MBL, Mannose-binding protein C in Bos taurus [O02659]

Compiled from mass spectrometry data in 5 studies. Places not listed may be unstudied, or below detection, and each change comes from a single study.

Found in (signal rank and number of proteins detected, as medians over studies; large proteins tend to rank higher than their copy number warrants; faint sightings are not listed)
• blood serum  #140 of 400 (1 study)
• blood plasma  #130 of 220 (2 studies, 100 to 170)
• testis  #2100 of 4400 (1 study)

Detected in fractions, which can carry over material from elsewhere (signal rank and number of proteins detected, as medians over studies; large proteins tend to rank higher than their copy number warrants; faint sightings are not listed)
• fetal bovine serum, small extracellular vesicles  #120 of 800 (1 study)

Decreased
• small extracellular vesicles isolated by ultracentrifugation from foetal bovine serum | heat inactivation after EV depletion vs no heat inactivation | 2.3x (n=3)
• small extracellular vesicles isolated by ultracentrifugation from foetal bovine serum | heat inactivation after EV depletion vs heat inactivation before EV depletion | 2.2x (n=3)